pes-4 (Patterned Expression Site) in Caenorhabditis elegans [Q95Y67]

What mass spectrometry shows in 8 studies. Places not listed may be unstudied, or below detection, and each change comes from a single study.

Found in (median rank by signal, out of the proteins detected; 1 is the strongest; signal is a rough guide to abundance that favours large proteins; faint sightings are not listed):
whole body: no. 2900 of 5200 (2 studies, 2900 to 3000)

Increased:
UV-B (60 mJ/cm2, 6 h) vs mock treatment [whole L1 larvae of Caenorhabditis elegans (wild type N2)]: 1.9x (n=5)
UV-B (60 mJ/cm2, 6 h) vs mock treatment [whole L1 larvae of Caenorhabditis elegans lin-52(n771) mutants]: 1.6x (n=5)
ufd-3 mutant vs wild type [whole Caenorhabditis elegans worms]: 1.9x (n=3)
added Sip1 vs no added chaperone [soluble fraction of lysate from non-synchronized hsp-17 deletion Caenorhabditis elegans heated at 37 °C]: 1.7x (n=4)

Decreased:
added Hsp16.2 vs no added chaperone [insoluble fraction of lysate from non-synchronized hsp-17 deletion Caenorhabditis elegans heated at 37 °C]: quantified only in lysate alone (n=4)
added Sip1 vs no added chaperone [insoluble fraction of lysate from non-synchronized hsp-17 deletion Caenorhabditis elegans heated at 37 °C]: 2.2x (n=4)
cisplatin (300 ug/ml, 6 h) vs untreated, in sek-1 mutants [1-day-old adult Caenorhabditis elegans sek-1 mutant worms]: 1.5x (n=4)

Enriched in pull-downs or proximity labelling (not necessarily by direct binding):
DAF-16::TurboID pull-down vs control line pull-down, wild-type background [streptavidin pull-downs of biotinylated proteins from whole Caenorhabditis elegans animals]: quantified only in DAF-16 wild type (n=3)
DAF-16::TurboID pull-down in daf-2(e1370) vs control line pull-down [streptavidin pull-downs of biotinylated proteins from whole Caenorhabditis elegans animals]: quantified only in DAF-16 daf-2 (n=3)
UV-crosslinked vs non-crosslinked oligo(dT) capture, wild type [oligo(dT) pull-downs from young adult wild-type Caenorhabditis elegans worms]: quantified only in WT crosslinked (n=2)
UV-crosslinked vs non-crosslinked oligo(dT) capture, vhl-1(ok161) mutant [oligo(dT) pull-downs from young adult vhl-1(ok161) mutant Caenorhabditis elegans worms]: quantified only in vhl-1 crosslinked (n=2)